== Arabidopsis thaliana VHA-C V-type proton ATPase subunit C [Q9SDS7] ==

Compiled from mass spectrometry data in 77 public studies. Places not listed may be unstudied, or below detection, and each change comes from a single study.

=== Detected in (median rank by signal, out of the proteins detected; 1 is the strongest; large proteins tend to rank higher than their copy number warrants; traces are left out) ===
leaf trichomes	#49 of 940 (1 study)
root	#150 of 4800 (7 studies, 57 to 430)
leaf epidermis (Arabidopsis thaliana with Fusarium graminearum)	#160 of 3600 (1 study)
leaf epidermis	#190 of 3700 (1 study)
shoot	#360 of 4100 (6 studies, 150 to 740)
seedling	#400 of 3800 (21 studies, middle half 280 to 550)
cell suspension culture	#480 of 4800 (1 study)
whole plant	#470 of 4600 (5 studies, 360 to 560)
leaf	#390 of 2100 (17 studies, middle half 330 to 490)
rosette	#430 of 2500 (5 studies, 230 to 560)
cultured cells	#510 of 3500 (3 studies, 490 to 650)
seedling (Arabidopsis thaliana with Actinacidiphila cocklensis)	#480 of 2400 (1 study)
seed	#760 of 4600 (2 studies, 640 to 880)
seedling (Arabidopsis thaliana with Actinacidiphila bryophytorum)	#550 of 2400 (1 study)
dry seed	#730 of 2800 (1 study)
mature pollen	#2400 of 3700 (1 study)

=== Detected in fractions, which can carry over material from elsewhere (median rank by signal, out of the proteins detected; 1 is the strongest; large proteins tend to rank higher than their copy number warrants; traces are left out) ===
root, plasma membrane	#31 of 4800 (1 study)
leaf, Golgi apparatus	#33 of 730 (1 study)
cultured cells, clathrin-coated vesicles	#94 of 3400 (1 study)
leaf, ammonium sulfate fraction	#99 of 1300 (1 study)
inflorescence, nuclei-enriched extract	#220 of 3200 (1 study)
hypocotyl, membranes	#120 of 910 (1 study)
leaf, membranes	#180 of 2000 (2 studies, 18 to 350)
chloroplasts	#260 of 3700 (1 study)
pollen, mitochondria	#230 of 880 (1 study)
seed, polysomes	#700 of 5300 (1 study)
cotyledon, soluble fraction	#460 of 1800 (1 study)
seed, monosomes	#870 of 6300 (1 study)
shoot, thylakoids	#750 of 2600 (1 study)
cell suspension culture, soluble fraction	#1200 of 6000 (1 study)

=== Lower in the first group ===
72 h vs 48 h after imbibition [seeds of Arabidopsis thaliana Col-0]: 1.9-fold (n=3)

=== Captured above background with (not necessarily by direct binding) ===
AtMC3-GFP pull-down vs wild-type (no GFP) pull-down, both well-watered [anti-GFP pull-downs from 3-week-old Arabidopsis thaliana plants]: 3.3-fold (n=4)